Mus musculus Sialic acid-binding Ig-like lectin 5 (Siglec5)

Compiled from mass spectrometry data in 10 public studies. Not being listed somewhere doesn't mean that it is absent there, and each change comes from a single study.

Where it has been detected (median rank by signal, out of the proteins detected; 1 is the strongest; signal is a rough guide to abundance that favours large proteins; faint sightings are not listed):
• Hoxb8-derived neutrophils	#240 of 3900 (1 study)
• Hoxb8 progenitor cells	#760 of 4800 (1 study)
• liver-recruited macrophages	#880 of 4600 (1 study)
• blood myeloid cells	#1700 of 6000 (1 study)
• alveolar macrophages	#1600 of 4000 (1 study)
• blood progenitor cells	#5500 of 8300 (1 study)
• lung	#5800 of 9100 (2 studies, 5100 to 6500)

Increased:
• FOXK1 overexpression vs empty vector, both activated with CD3/CD28 for 24 h — primary CD4+ T cells from mice transduced with a Foxk1 vector vs primary CD4+ T cells from mice transduced with an empty vector — 3.2× (n=4)
• FOXK1 overexpression vs empty vector, both activated with CD3/CD28 for 48 h — primary CD4+ T cells from mice transduced with a Foxk1 vector vs primary CD4+ T cells from mice transduced with an empty vector — 2.9× (n=4)
• CD3/CD28 activation for 24 h vs non-stimulated, empty vector — primary CD4+ T cells from mice transduced with an empty vector — quantified only in Control 24 h (n=4)
• CD3/CD28 activation for 48 h vs non-stimulated, empty vector — primary CD4+ T cells from mice transduced with an empty vector — quantified only in Control 48 h (n=4)
• day 4 neutrophils vs day 0 progenitors, control cells — neutrophils differentiated from mouse Hoxb8 cells for 4 days vs mouse Hoxb8 cell-derived progenitors, before differentiation — 4× (n=3)
• 4 weeks vs 1 week of age — spleen of C57BL/6J mice — 1.7× (n=10)

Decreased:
• GATA-2 -77 enhancer mutant vs wild type — FACS-sorted blood progenitor cells from mice — 11× (n=3)
• Compound 27 Elovl1 inhibitor (7 days) vs vehicle — membrane fraction of bone marrow cells from INR leukemic mice co-cultured with bone marrow endothelial cells — 2.8× (n=3)
• Slc6a6 (TauT) knockout vs wild type — Lin-negative leukemia stem cells sorted from spleens of leukemic mice — 5× (n=5)